== LOC100811267 RRM domain-containing protein in Glycine max ==

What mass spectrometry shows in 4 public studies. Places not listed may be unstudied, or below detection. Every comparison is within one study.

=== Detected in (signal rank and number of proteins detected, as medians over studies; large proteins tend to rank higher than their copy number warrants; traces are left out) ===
- leaf  rank 980 of 7200 (1 study)
- radicle  rank 1000 of 3100 (1 study)
- alternative protein food  rank 1800 of 4300 (1 study)
- root  rank 2700 of 5500 (1 study)